Whole-cell proteome of Chinese hamster CHO-K1 cells in suspension culture at 37°C, day 4 (1 to 247 of 2968)

CHO-K1 is a Chinese hamster ovary cell line that makes no recombinant product. It is the parental background for many lines used to manufacture therapeutic proteins. Here the cells were grown in a chemically defined medium in shaken tube bioreactors at the standard 37°C and harvested on day 4. They form the reference condition in a study of how mild hypothermia (31°C), a common bioprocessing tactic to raise product yield, affects the endoplasmic reticulum and protein ubiquitination.

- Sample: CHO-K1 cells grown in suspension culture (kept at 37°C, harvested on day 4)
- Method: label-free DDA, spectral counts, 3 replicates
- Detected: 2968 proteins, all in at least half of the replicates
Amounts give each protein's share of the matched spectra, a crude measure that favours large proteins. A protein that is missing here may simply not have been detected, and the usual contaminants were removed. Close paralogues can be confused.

- Actin, cytoplasmic 1 (Actb) [G3GVD0] [7500 ppm]
- Elongation factor 1-alpha 1 (I79_009935) [G3HH39] [5300 ppm]
- Cytoplasmic dynein 1 heavy chain 1 (I79_004663) [G3H352] [5300 ppm]
- Elongation factor 2 (I79_013848) [G3HSL4] [5100 ppm]
- Fatty acid synthase (Fasn) [G3GXD7] [4800 ppm]
- Filamin-A (I79_021027) [G3IBK2] [4500 ppm]
- Myosin-9 (I79_023145) [G3IH63] [4400 ppm]
- Filamin-B (Flnb) [G3HFM4] [4400 ppm]
- Clathrin heavy chain (I79_010729) [G3HJ89] [4300 ppm]
- Tubulin beta chain (H671_1g3330) [G3HQP8] [3800 ppm]
- Endoplasmic reticulum chaperone BiP (HSPA5) [G3I8R9] [3600 ppm]
- Glyceraldehyde-3-phosphate dehydrogenase (I79_001391) [G3GUM6] [3600 ppm]
- Alpha-enolase (I79_020676) [G3IAQ0] [3600 ppm]
- Spectrin alpha chain, brain (I79_020389) [G3I9X8] [3500 ppm]
- Vimentin (Vim) [G3HHR3] [3500 ppm]
- CRIGR Endoplasmin (Hsp90b1) [G3HQM6] [3300 ppm]
- CAD protein (I79_002575) [G3GXT2] [3100 ppm]
- Pyruvate kinase (I79_004880) [G3H3Q1] [3000 ppm]
- Tubulin alpha chain (I79_019110) [G3I6I6] [3000 ppm]
- Heat shock protein HSP 90-beta (I79_008088) [G3HC84] [2900 ppm]
- Transketolase (Tkt) [G3GUU5] [2800 ppm]
- Alpha-actinin-1 (I79_004057) [G3H1K9] [2800 ppm]
- Importin subunit beta-1 (I79_005692) [G3H5V0] [2800 ppm]
- Ras GTPase-activating-like protein IQGAP1 (I79_022378) [G3IF62] [2600 ppm]
- Plectin (I79_015376) [G3HWJ3] [2600 ppm]
- Ubiquitin activating enzyme E1 (Uba1) [G3IBG3] [2600 ppm]
- Leucine-rich PPR motif-containing protein, mitochondrial (Lrpprc) [G3GV47] [2400 ppm]
- ATP synthase subunit beta (I79_013474) [G3HRN0] [2300 ppm]
- Trifunctional purine biosynthetic protein adenosine-3 (Gart) [G3GT56] [2300 ppm]
- Exportin-2 (Cse1l) [G3HES3] [2300 ppm]
- Myosin-10 (Myh10) [G3GY44] [2300 ppm]
- Staphylococcal nuclease domain-containing protein (I79_003116) [G3GZ85] [2200 ppm]
- Hypoxia up-regulated protein 1 (I79_020107) [G3I973] [2200 ppm]
- Spectrin beta chain, brain 1 (I79_010919) [G3HJS0] [2100 ppm]
- L-lactate dehydrogenase (I79_017480) [G3I255] [2100 ppm]
- Eukaryotic translation initiation factor 4 gamma 1 (Eif4g1) [G3I306] [2100 ppm]
- Phosphoribosylformylglycinamidine synthase (I79_002708) [G3GY52] [2000 ppm]
- Cullin-associated NEDD8-dissociated protein 1 (I79_002670) [G3GY17] [2000 ppm]
- Bifunctional aminoacyl-tRNA synthetase (I79_000086) [G3GRE1] [2000 ppm]
- T-complex protein 1 subunit beta (Cct2) [G3HZ42] [2000 ppm]
- Nuclear mitotic apparatus protein 1 (I79_017912) [G3I3A8] [2000 ppm]
- Vinculin (I79_002180) [G3GWQ1] [2000 ppm]
- Vigilin (Hdlbp) [G3H4V0] [1900 ppm]
- 60 kDa heat shock protein, mitochondrial (I79_011398) [G3HL13] [1900 ppm]
- Eukaryotic initiation factor 4A-I (I79_002748) [G3GY75] [1800 ppm]
- U5 small nuclear ribonucleoprotein 200 kDa helicase (I79_003485) [G3H037] [1800 ppm]
- Calreticulin (H671_3g9525) [G3HCX8] [1800 ppm]
- T-complex protein 1 subunit zeta (Cct6a) [G3I2M1] [1800 ppm]
- 60S ribosomal protein L3 (Rpl3) [G3I2I9] [1800 ppm]
- 14-3-3 protein epsilon (I79_026021) [G3IPU3] [1800 ppm]
- Microtubule-associated protein 1B (I79_010564) [G3HIT7] [1800 ppm]
- T-complex protein 1 subunit alpha (I79_009786) [G3HGP6] [1800 ppm]
- Proliferation-associated protein 2G4 (Pa2g4) [G3HRK0] [1800 ppm]
- Serpin H1 (I79_021710) [G3IDD4] [1800 ppm]
- Annexin (Anxa1) [G3I5L3] [1800 ppm]
- Alanyl-tRNA synthetase, cytoplasmic (Aars1) [G3IG23] [1700 ppm]
- E3 SUMO-protein ligase RanBP2 (I79_010649) [G3HJ15] [1700 ppm]
- T-complex protein 1 subunit epsilon (Cct5) [G3H7K5] [1700 ppm]
- Heat shock cognate 71 kDa protein (I79_022974) [G3IGQ3] [1700 ppm]
- Proteasome-associated protein ECM29-like (Ecpas) [G3I5Z8] [1700 ppm]
- C-1-tetrahydrofolate synthase, cytoplasmic (Mthfd1) [G3H4Z5] [1700 ppm]
- Myb-binding protein 1A (I79_013731) [G3HSA2] [1700 ppm]
- T-complex protein 1 subunit gamma (Cct3) [G3HG83] [1700 ppm]
- 116 kDa U5 small nuclear ribonucleoprotein component (Eftud2) [G3HLL4] [1700 ppm]
- Succinate dehydrogenase [ubiquinone] flavoprotein subunit, mitochondrial (I79_022646) [G3IFX1] [1700 ppm]
- Ezrin (Ezr) [G3HWC3] [1700 ppm]
- Neutral alpha-glucosidase AB (Ganab) [G3I064] [1600 ppm]
- ADP/ATP translocase 2 (I79_006206) [G3H777] [1600 ppm]
- DNA damage-binding protein 1 (Ddb1) [G3II69] [1600 ppm]
- Aconitate hydratase, mitochondrial (Aco2) [G3II47] [1600 ppm]
- Chromodomain-helicase-DNA-binding protein 4 (I79_001396) [G3GUN0] [1600 ppm]
- Elongator complex protein 1 (Elp1) [G3H9F5] [1600 ppm]
- Elongation factor 1-gamma (I79_016750) [G3I073] [1500 ppm]
- Peroxiredoxin-1 (I79_002954) [G3GYP9] [1500 ppm]
- Lamin-A/C (I79_009616) [G3HG95] [1500 ppm]
- 2-oxoglutarate dehydrogenase E1 component, mitochondrial (I79_011865) [G3HMB4] [1500 ppm]
- Heat shock protein HSP 90-alpha (I79_004665) [G3H354] [1500 ppm]
- Monofunctional C1-tetrahydrofolate synthase, mitochondrial (Mthfd1l) [G3GU10] [1500 ppm]
- Heat shock cognate 71 kDa protein (I79_021800) [G3IDL7] [1500 ppm]
- Translational activator GCN1 (I79_001227) [G3GU75] [1500 ppm]
- Isoleucyl-tRNA synthetase, cytoplasmic (Iars1) [G3HP24] [1500 ppm]
- Adenylyl cyclase-associated protein (Cap1) [G3HN88] [1400 ppm]
- Splicing factor 3B subunit 3 (Sf3b3) [G3HAF4] [1400 ppm]
- 3-hydroxy-3-methylglutaryl coenzyme A synthase (Hmgcs1) [G3HMY0] [1400 ppm]
- 6-phosphogluconate dehydrogenase, decarboxylating (I79_023445) [G3IHY5] [1400 ppm]
- Serine hydroxymethyltransferase (Shmt2) [G3HW36] [1400 ppm]
- Nucleolar RNA helicase 2 (I79_006060) [G3H6U1] [1400 ppm]
- Glutathione S-transferase Mu 6 (I79_024324) [G3IKC3] [1400 ppm]
- Poly [ADP-ribose] polymerase (I79_014850) [G3HV73] [1400 ppm]
- ATP-dependent RNA helicase DDX3X (Ddx3x) [G3GSH5] [1400 ppm]
- Programmed cell death 6-interacting protein (I79_004454) [G3H2N6] [1400 ppm]
- Nuclear pore complex protein Nup205 (I79_007312) [G3HA69] [1300 ppm]
- Chondroitin sulfate proteoglycan 4 (I79_003599) [G3H0E4] [1300 ppm]
- Bifunctional purine biosynthesis protein PURH (Atic) [G3I1V4] [1300 ppm]
- Adenosylhomocysteinase (Ahcy) [G3HAN8] [1300 ppm]
- Importin-5 (I79_000383) [G3GS70] [1300 ppm]
- UDP-glucose:glycoprotein glucosyltransferase 1 (I79_004104) [G3H1S2] [1300 ppm]
- Peptidylprolyl isomerase (I79_001345) [G3GUI3] [1300 ppm]
- Importin-7 (Ipo7) [G3I7Z8] [1300 ppm]
- Stress-70 protein, mitochondrial (I79_009139) [G3HEZ0] [1300 ppm]
- T-complex protein 1 subunit eta (H671_8g19533) [G3HYB7] [1300 ppm]
- Fructose-bisphosphate aldolase (Aldoa) [G3I4H6] [1300 ppm]
- Elongation factor Tu (Tufm) [G3I7M2] [1300 ppm]
- Ubiquitin carboxyl-terminal hydrolase (Usp5) [G3GUP7] [1300 ppm]
- Trifunctional enzyme subunit alpha, mitochondrial (Hadha) [G3GXQ3] [1300 ppm]
- Putative heterogeneous nuclear ribonucleoprotein A1-like protein 3 (I79_022927) [G3IGL0] [1300 ppm]
- Peptidyl-prolyl cis-trans isomerase (LOC100773511) [G3HIQ1] [1300 ppm]
- Coatomer subunit alpha (Copa) [G3H7Y0] [1300 ppm]
- Dipeptidyl peptidase 3 (Dpp3) [G3I2H0] [1200 ppm]
- Stress-induced-phosphoprotein 1 (I79_019739) [G3I877] [1200 ppm]
- DNA helicase (Mcm4) [G3I2I1] [1200 ppm]
- Histone H3 (I79_004539) [G3H2T7] [1200 ppm]
- Rab GDP dissociation inhibitor (Gdi2) [G3GR73] [1200 ppm]
- Protein disulfide-isomerase A4 (Pdia4) [G3IDT6] [1200 ppm]
- type I protein arginine methyltransferase (Prmt1) [G3IHC7] [1200 ppm]
- Protein DJ-1 Protein/nucleic acid deglycase DJ-1 (Park7) [G3IEU2] [1200 ppm]
- Tubulin--tyrosine ligase-like protein 12 (Ttll12) [G3HXU0] [1200 ppm]
- GMP synthase [glutamine-hydrolyzing] (I79_004230) [G3H229] [1200 ppm]
- Heat shock protein 105 kDa (I79_002075) [G3GWF4] [1200 ppm]
- Exportin-5 (Xpo5) [G3HYU7] [1200 ppm]
- Phosphoglycerate kinase (I79_012486) [G3HNY5] [1200 ppm]
- E3 ubiquitin-protein ligase HUWE1 (I79_006430) [G3H7T9] [1200 ppm]
- 6-phosphofructokinase (I79_006852) [G3H8W5] [1200 ppm]
- NSFL1 cofactor p47 (Nsfl1c) [G3H6Y6] [1200 ppm]
- DNA helicase (Mcm2) [G3H7V9] [1100 ppm]
- Protein RRP5-like (I79_020822) [G3IB34] [1100 ppm]
- ATP-dependent RNA helicase DDX1 (I79_009344) [G3HFI6] [1100 ppm]
- Microtubule-associated protein (I79_011286) [G3HKQ7] [1100 ppm]
- Protein disulfide-isomerase (Pdia3) [Q91Z81] [1100 ppm]
- Heterogeneous nuclear ribonucleoproteins A2/B1 (I79_004411) [G3H2J8] [1100 ppm]
- AP-2 complex subunit alpha (I79_019291) [G3I710] [1100 ppm]
- Annexin (Anxa5) [G3I5A4] [1100 ppm]
- Putative pre-mRNA-splicing factor ATP-dependent RNA helicase DHX15 (I79_021569) [G3ID08] [1100 ppm]
- Talin-1 (I79_012132) [G3HN02] [1100 ppm]
- Putative ATP-dependent RNA helicase DDX5 (Ddx5) [G3HCT4] [1100 ppm]
- Putative myosin light chain kinase 3 (H671_3g10061) [G3I8H3] [1100 ppm]
- Kinesin-like protein KIF27 (I79_020709) [G3IAS8] [1100 ppm]
- Carnosine dipeptidase 2 (Cndp2) [G3I692] [1100 ppm]
- Catalase (Cat) [G3GYY6] [1100 ppm]
- Lysine--tRNA ligase (Kars1) [G3I4N3] [1100 ppm]
- Ribosome-binding protein 1 (I79_001876) [G3GVX1] [1100 ppm]
- Guanine nucleotide-binding protein subunit beta-2-like 1 (I79_011006) [G3HK00] [1100 ppm]
- Coatomer subunit beta (I79_000735) [G3GSW3] [1100 ppm]
- Splicing factor 3B subunit 1 (Sf3b1) [G3HL16] [1100 ppm]
- Heterogeneous nuclear ribonucleoprotein U (I79_006363) [G3H7M8] [1100 ppm]
- CRILO Dynamin-like protein 1 (DLP1) [Q1ERS4] [1100 ppm]
- 40S ribosomal protein S3a (Rps3a) [G3HKG8] [1100 ppm]
- Peptidylprolyl isomerase (Fkbp9) [G3HMQ0] [1100 ppm]
- Alpha-1,4 glucan phosphorylase (I79_006118) [G3H6Z4] [1100 ppm]
- DNA helicase (I79_017225) [G3I1H0] [1100 ppm]
- 14-3-3 protein theta (I79_022299) [G3IEY9] [1100 ppm]
- Interleukin enhancer-binding factor 3 (Ilf3) [G3H6B5] [1000 ppm]
- Annexin (I79_022682) [G3IG05] [1000 ppm]
- Dolichyl-diphosphooligosaccharide--protein glycosyltransferase subunit 1 (Rpn1) [G3HID0] [1000 ppm]
- Elongation factor 1-alpha (Eef1a2) [G3HGY8] [1000 ppm]
- Methionyl-tRNA synthetase, cytoplasmic (Mars1) [G3HW44] [1000 ppm]
- Adenosine kinase (ADK) [P55262] [1000 ppm]
- E3 ubiquitin-protein ligase NEDD4 (I79_000157) [G3GRK8] [1000 ppm]
- Integrin beta (Itgb1) [G3HZ55] [1000 ppm]
- 40S ribosomal protein S4 (I79_016857) [G3I0H2] [1000 ppm]
- ATP-citrate synthase (I79_011700) [G3HLV6] [1000 ppm]
- Plastin-3 (I79_021170) [G3IBY4] [1000 ppm]
- Cofilin-1 (Cfl1) [G3IDM2] [1000 ppm]
- Polypyrimidine tract-binding protein 1 (I79_009199) [G3HF46] [1000 ppm]
- Annexin (I79_005451) [G3H576] [1000 ppm]
- 26S proteasome non-ATPase regulatory subunit 2 (I79_017809) [G3I310] [1000 ppm]
- Ribonuclease inhibitor (Rnh1) [G3I3F3] [1000 ppm]
- Coatomer subunit gamma (Copg1) [G3HID3] [1000 ppm]
- Threonyl-tRNA synthetase, cytoplasmic (Tars1) [G3HIQ0] [1000 ppm]
- D-3-phosphoglycerate dehydrogenase (Phgdh) [G3HP75] [1000 ppm]
- Exportin-1 (I79_022627) [G3IFV3] [1000 ppm]
- High mobility group protein B1 (I79_002087) [G3GWG3] [990 ppm]
- Poly(rC)-binding protein 1 (Pcbp1) [G3HXL1] [990 ppm]
- Dihydropyrimidinase-related protein 2 (Dpysl2) [G3HNK4] [990 ppm]
- Laminin subunit gamma-1 (I79_009544) [G3HG25] [980 ppm]
- Importin-4 (I79_008542) [G3HDD8] [980 ppm]
- Phosphoglucomutase-2 (Pgm2) [G3IFE7] [970 ppm]
- MICOS complex subunit MIC60 (I79_010854) [G3HJK8] [970 ppm]
- Calumenin (I79_003123) [G3GZ90] [970 ppm]
- Phosphoserine aminotransferase (I79_024382) [G3IKH9] [970 ppm]
- Inorganic pyrophosphatase (I79_006047) [G3H6S8] [970 ppm]
- Tyrosine--tRNA ligase (I79_006897) [G3H935] [960 ppm]
- DNA topoisomerase 2 (I79_018788) [G3I5N5] [960 ppm]
- Adenylosuccinate lyase (ADSL) [D0UZH8] [960 ppm]
- Glucose-6-phosphate 1-dehydrogenase (G6PDH) [G4Y369] [960 ppm]
- Aldehyde dehydrogenase, mitochondrial (I79_004260) [G3H289] [950 ppm]
- 3-hydroxyacyl-CoA dehydrogenase type-2 (Hsd17b10) [G3H7U0] [950 ppm]
- DNA helicase (I79_003354) [G3GZQ9] [950 ppm]
- Eukaryotic translation initiation factor 2 subunit 1 (Eif2s1) [G3H1M4] [950 ppm]
- Sarcoplasmic/endoplasmic reticulum calcium ATPase 2 (I79_004283) [G3H239] [950 ppm]
- Heterogeneous nuclear ribonucleoprotein H2 (Hnrnph2) [G3H605] [950 ppm]
- Acetyl-CoA acetyltransferase, mitochondrial (Acat1) [G3I0C8] [940 ppm]
- Nucleolar protein 56 (Nop56) [G3H451] [940 ppm]
- Heterogeneous nuclear ribonucleoprotein Q (Syncrip) [G3GTB7] [940 ppm]
- S-methyl-5'-thioadenosine phosphorylase (MTAP) [G3I0I7] [940 ppm]
- 26S proteasome non-ATPase regulatory subunit 6 (Psmd6) [G3HIS0] [940 ppm]
- acetyl-CoA acetyltransferase 2 (LOC100760000) [G3HGP4] [930 ppm]
- Structural maintenance of chromosomes protein (Smc1a) [G3H7U2] [930 ppm]
- Terpene cyclase/mutase family member (Lss) [G3H8Y0] [930 ppm]
- Importin subunit alpha (Kpna2) [G3HCT1] [930 ppm]
- Aspartyl-tRNA synthetase, cytoplasmic (I79_003356) [G3GZR1] [930 ppm]
- Thimet oligopeptidase (I79_013857) [G3HSM3] [920 ppm]
- Lupus La protein-like (Ssb) [G3GU92] [920 ppm]
- Nucleoprotein TPR (I79_002244) [G3GWV9] [920 ppm]
- Isoleucyl-tRNA synthetase, mitochondrial (I79_000083) [G3GRD8] [920 ppm]
- Kinesin-like protein (I79_004874) [G3H3P5] [920 ppm]
- 26S protease regulatory subunit 6B (I79_012389) [G3HNP6] [910 ppm]
- FACT complex subunit SPT16 (I79_015425) [G3HWP7] [910 ppm]
- Matrin-3 (I79_014957) [G3HVG9] [910 ppm]
- Apoptosis-inducing factor 1 (Aifm1) [G3H3X1] [910 ppm]
- Heat shock 70 kDa protein 4 (I79_004332) [G3H2C4] [900 ppm]
- Elongation factor 1-delta (I79_018721) [G3I5H3] [900 ppm]
- Coatomer subunit beta (I79_013776) [G3HSE5] [890 ppm]
- Prostaglandin reductase 1 (I79_018906) [G3I5Z5] [890 ppm]
- Condensin complex subunit 1 (Ncapd2) [G3GUM5] [890 ppm]
- Glutathione synthetase (Gss) [G3HAP7] [890 ppm]
- Nucleophosmin (I79_020971) [G3IBF1] [880 ppm]
- Serine/arginine repetitive matrix protein 2 (I79_022432) [G3IFB0] [880 ppm]
- 182 kDa tankyrase-1-binding protein (I79_013464) [G3HRJ2] [880 ppm]
- Hexokinase-1 (I79_006054) [G3H6T5] [880 ppm]
- Putative ubiquitin carboxyl-terminal hydrolase FAF-X (I79_000586) [G3GSH2] [880 ppm]
- 60S acidic ribosomal protein P0 (I79_001228) [G3GU76] [880 ppm]
- Proliferating cell nuclear antigen (I79_005005) [G3H412] [880 ppm]
- Reticulocalbin-3 (I79_024805) [G3ILN5] [870 ppm]
- 14-3-3 protein zeta/delta (Ywhaz) [G3HKZ1] [870 ppm]
- Eukaryotic translation initiation factor 3 subunit L (EIF3L) [G3I505] [870 ppm]
- Protein transport protein Sec31A (I79_024610) [G3IL48] [870 ppm]
- Eukaryotic translation initiation factor 4 gamma 2 (I79_016148) [G3HYL0] [860 ppm]
- Intercellular adhesion molecule 1 (ICAM1) [Q9ERF7] [860 ppm]
- ATP-binding cassette sub-family F member 1 (I79_013165) [G3HQQ9] [860 ppm]
- 60S ribosomal protein L5 (I79_012334) [G3HNJ6] [860 ppm]
- Polyadenylate-binding protein (I79_019955) [G3I8S7] [860 ppm]
- Aspartate aminotransferase (Got1) [G3GZZ0] [860 ppm]
- Transportin-3 (Tnpo3) [G3GZ54] [860 ppm]
- E3 ubiquitin-protein ligase UBR4 (I79_020038) [G3I905] [860 ppm]
- 60S ribosomal protein L6 (I79_004246) [G3H278] [850 ppm]
- Eukaryotic translation initiation factor 3 subunit C (EIF3C) [G3IK13] [850 ppm]
- Acetyl-CoA carboxylase 1 (I79_006999) [G3H9D1] [850 ppm]
- Protein disulfide-isomerase A6 (I79_007616) [G3HB04] [850 ppm]
- Septin-11 (I79_021290) [G3IC99] [850 ppm]
- NADH-cytochrome b5 reductase (LOC100773531) [G3I0D8] [840 ppm]
- Aldose reductase (Akr1b1) [G3HH30] [840 ppm]
- Band 4.1-like protein 2 (Epb41l2) [G3I2D8] [830 ppm]
- Lysosomal alpha-glucosidase (Gaa) [G3HTE5] [830 ppm]
- Tumor suppressor p53-binding protein 1 (I79_003771) [G3H0V2] [830 ppm]
- Protein arginine N-methyltransferase 5 (I79_013398) [G3HRD3] [830 ppm]
- Nucleosome-binding protein 1 (Hmgn5) [G3I1P6] [830 ppm]

Cytoskeletal proteins (actin, filamins A and B, myosin-9, spectrins, plectin), translation factors (EF1-alpha, EF2) and glycolytic enzymes lead the list. The ER chaperones BiP, endoplasmin and calreticulin also rank high, as expected for cells with an active secretory pathway. Large biosynthetic enzymes of proliferating cells, such as fatty acid synthase, CAD and GART, are prominent, though spectral counting tends to favour very large proteins like the dynein heavy chain and plectin.